# Proteins co-purifying with FLAG-tagged MCL-1 from mouse liver mitochondria

MCL-1 is an anti-apoptotic member of the BCL-2 family that sits on the outer mitochondrial membrane and restrains cell death by binding pro-apoptotic partners. In mice carrying a conditional Mcl1 allele, a liver-targeted AAV delivering Cre removed the endogenous gene. A second liver-targeted AAV supplied either FLAG-tagged MCL-1 or GFP as a control. Liver mitochondria were isolated two weeks later and subjected to anti-FLAG immunoprecipitation, and the co-purifying proteins were compared between the two conditions by spectral counting.

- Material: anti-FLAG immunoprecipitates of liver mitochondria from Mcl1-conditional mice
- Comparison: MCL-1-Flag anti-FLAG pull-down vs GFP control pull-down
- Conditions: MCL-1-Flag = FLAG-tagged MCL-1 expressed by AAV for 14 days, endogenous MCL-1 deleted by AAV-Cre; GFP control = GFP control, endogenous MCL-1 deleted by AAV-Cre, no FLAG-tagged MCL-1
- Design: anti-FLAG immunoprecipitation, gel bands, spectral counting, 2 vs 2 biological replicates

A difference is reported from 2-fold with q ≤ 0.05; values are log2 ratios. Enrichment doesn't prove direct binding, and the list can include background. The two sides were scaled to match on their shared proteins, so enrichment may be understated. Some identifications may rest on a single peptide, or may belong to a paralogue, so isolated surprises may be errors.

Of 677 proteins compared, 5 were enriched.

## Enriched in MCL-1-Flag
{"Gene": "Mcl1", "Description": "Induced myeloid leukemia cell differentiation protein Mcl-1 homolog", "Log2 fold change": "+10.7", "Consistent replicates": "2/2"}
{"Gene": "Bax", "Description": "Bcl2-associated X protein kappa isoform", "Log2 fold change": "+6.3", "Consistent replicates": "2/2"}
{"Gene": "Bbc3", "Description": "BCL2 binding component 3", "Log2 fold change": "+6.0", "Consistent replicates": "2/2"}
{"Gene": "Bak1", "Description": "Bcl-2 homologous antagonist/killer", "Log2 fold change": "+5.5", "Consistent replicates": "2/2"}
{"Gene": "Gpx1", "Description": "Glutathione peroxidase 1", "Log2 fold change": "+4.0", "Consistent replicates": "2/2"}

Apart from the bait, the most enriched proteins are Bax, Bak1 and Bbc3 (PUMA), pro-apoptotic BCL-2 family members whose BH3 regions engage the binding groove of MCL-1, as expected for genuine partners. Glutathione peroxidase 1 is also enriched, although it is not a recognised MCL-1 binder. Spectral counts in a pull-down are low, so modest enrichments rest on few spectra.